## Mus musculus Tnrc18 – Trinucleotide repeat-containing gene 18 protein

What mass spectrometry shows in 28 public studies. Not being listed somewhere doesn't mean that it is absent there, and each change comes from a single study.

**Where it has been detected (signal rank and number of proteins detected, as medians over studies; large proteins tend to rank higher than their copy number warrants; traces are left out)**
• cortical GFP-negative cells | #560 of 3200 (1 study)
• spermatocytes | #1400 of 7000 (1 study)
• pancreas | #1500 of 7900 (1 study)
• RAW264.7 cells (Mus musculus with Streptococcus suis) | #1600 of 2800 (1 study)
• spermatogonia | #3100 of 7300 (1 study)
• lineage-negative bone marrow cells | #2700 of 4000 (1 study)
• cortical neurons | #4300 of 8600 (1 study)
• NIH-3T3 cells | #3700 of 6200 (2 studies, 3600 to 3900)
• spinal cord stem cell cultures | #3300 of 4900 (1 study)
• MIN6 cells | #4500 of 8300 (1 study)
• embryonic fibroblasts | #4500 of 8000 (2 studies, 3100 to 5900)
• MH22a cells | #4100 of 6300 (1 study)
• mast cells | #4300 of 6600 (1 study)
• hepatoma cells | #5200 of 8600 (1 study)
• colon epithelial cells | #5100 of 7700 (1 study)
• round spermatids | #4800 of 7000 (1 study)
• kidney glomerulus | #5600 of 8800 (1 study)
• primary neurons | #6300 of 9200 (1 study)

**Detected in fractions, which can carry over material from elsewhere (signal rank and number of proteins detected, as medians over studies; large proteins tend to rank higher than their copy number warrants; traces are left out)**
• pluripotent stem cells, chromatin | #750 of 5600 (1 study)

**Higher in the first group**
• wild-type C. rodentium-attached cells (6 dpi) vs uninfected, in EpCAM+ colonic epithelial cells sorted from distal colon of C57BL/6 mice: 1.4× (n=3)
• CRM12 C. rodentium-attached cells (6 dpi) vs uninfected, in EpCAM+ colonic epithelial cells sorted from distal colon of C57BL/6 mice: 1.3× (n=3)
• anti-THSD7A IgG vs control IgG, in wild-type mice, in isolated glomeruli of mice: 1.5× (n=7)

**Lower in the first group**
• Compound 27 Elovl1 inhibitor (7 days) vs vehicle, in membrane fraction of bone marrow cells from INR leukemic mice co-cultured with bone marrow endothelial cells: 2.3× (n=3)
• IgE and IL-4 vs untreated, in cultured primary mouse mast cells: 1.7× (n=4)
• IL-4 and IL-33 vs untreated, in cultured primary mouse mast cells: 1.6× (n=4)
• IgE, IL-4 and IL-33 vs untreated, in cultured primary mouse mast cells: 1.9× (n=4)
• Ndufs4 knockout vs non-targeting control, in allograft tumors of mouse melanoma cells grown in C57BL/6 mice: 1.3× (n=4)
• early pachytene vs zygotene spermatocytes, in sorted male germ cells from mouse testis: 3.6× (n=3)

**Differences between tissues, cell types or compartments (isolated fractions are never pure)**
• cerebellum vs hippocampus, males, in Mus musculus synaptic membranes: 2.1× lower (n=4)
• GFP-positive interneurons vs GFP-negative cells, both from sham mice, in Mus musculus: 4.2× lower (n=6)
• nucleus vs cytosol, in mouse neural stem cells: 1.6× higher (n=4)

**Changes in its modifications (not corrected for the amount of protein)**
• S1053 phosphorylation (Q80WC3): 72 h of epiblast-like cell induction vs untreated, in mouse embryonic stem cells (E14TG2a) differentiated towards epiblast-like cells: 5.6× lower (n=4)
• S1053 and/or S1062 phosphorylation (Q80WC3): JAK2 V617F vs wild-type JAK2, both untreated, in mouse Ba/F3 pro-B cells expressing JAK2: 1.7× lower (n=4)
• S1053 and/or S1062 phosphorylation (Q80WC3): EPO vs untreated, wild-type JAK2, in mouse Ba/F3 pro-B cells expressing JAK2: 2.7× lower (n=4)
• S1053 and/or S1062 phosphorylation (Q80WC3): ruxolitinib and EPO vs EPO alone, wild-type JAK2, in mouse Ba/F3 pro-B cells expressing JAK2: 2.2× higher (n=4)
• S1062 phosphorylation (Q80WC3): 72 h of epiblast-like cell induction vs untreated, in mouse embryonic stem cells (E14TG2a) differentiated towards epiblast-like cells: 6× lower (n=4)
• S1527 phosphorylation (Q80WC3): HBSS starvation (1 h) vs fed DMEM, in ULK1-re-expressing cells, in ULK1/ULK2 double knockout mouse embryonic fibroblasts: 1.6× lower (n=5)
• S1885 phosphorylation (Q80WC3): HBSS starvation (1 h) vs fed DMEM, in ULK1-re-expressing cells, in ULK1/ULK2 double knockout mouse embryonic fibroblasts: 2.4× higher (n=5)
• S199 phosphorylation (Q80WC3): HBSS starvation (1 h) vs fed DMEM, in ULK1-re-expressing cells, in ULK1/ULK2 double knockout mouse embryonic fibroblasts: 1.8× lower (n=5)
• S2403 phosphorylation (Q80WC3): HBSS starvation (1 h) vs fed DMEM, in ULK1-re-expressing cells, in ULK1/ULK2 double knockout mouse embryonic fibroblasts: 1.5× lower (n=5)
• S2681 phosphorylation (Q80WC3): JAK2 V617F vs wild-type JAK2, both untreated, in mouse Ba/F3 pro-B cells expressing JAK2: quantified only in V617F untreated (n=4)
• S2681 phosphorylation (Q80WC3): HBSS starvation (1 h) vs fed DMEM, in ULK1-re-expressing cells, in ULK1/ULK2 double knockout mouse embryonic fibroblasts: 3.4× lower (n=5)
• S2681 phosphorylation (Q80WC3): 32 °C vs 37 °C, both in 350 mOsm/l medium, in quiescent primary lung fibroblasts from mice, grown to confluence in culture: 1.5× lower (n=2)
• S540 phosphorylation (Q80WC3): HBSS starvation (1 h) vs fed DMEM, in ULK1-re-expressing cells, in ULK1/ULK2 double knockout mouse embryonic fibroblasts: 1.6× lower (n=5)
• S917 and/or S921 phosphorylation (Q80WC3): JAK2 V617F vs wild-type JAK2, both untreated, in mouse Ba/F3 pro-B cells expressing JAK2: 2.9× higher (n=4)
• S917 and/or S921 phosphorylation (Q80WC3): Ybx1 shRNA knockdown vs non-targeting shRNA, in mouse Ba/F3 pro-B cells expressing JAK2 V617F: 2.5× higher (n=4)
• S917 and/or S921 phosphorylation (Q80WC3): 72 h of epiblast-like cell induction vs untreated, in mouse embryonic stem cells (E14TG2a) differentiated towards epiblast-like cells: 2.5× lower (n=4)
• S917 and/or S921 and/or S925 phosphorylation (Q80WC3): 450 mOsm/l medium vs 350 mOsm/l control, both at 37 °C, in quiescent primary lung fibroblasts from mice, grown to confluence in culture: 1.4× higher (n=2)
• S925 phosphorylation (Q80WC3): Ybx1 shRNA knockdown vs non-targeting shRNA, in mouse Ba/F3 pro-B cells expressing JAK2 V617F: quantified only in Ybx1 knockdown (n=4)
• S964 phosphorylation (Q80WC3): ruxolitinib and EPO vs EPO alone, wild-type JAK2, in mouse Ba/F3 pro-B cells expressing JAK2: 2× higher (n=4)
• S964 phosphorylation (Q80WC3): 72 h of epiblast-like cell induction vs untreated, in mouse embryonic stem cells (E14TG2a) differentiated towards epiblast-like cells: quantified only in 0 min (n=4)
• T2077 phosphorylation (Q80WC3): 450 mOsm/l medium vs 350 mOsm/l control, both at 37 °C, in quiescent primary lung fibroblasts from mice, grown to confluence in culture: 1.5× higher (n=2)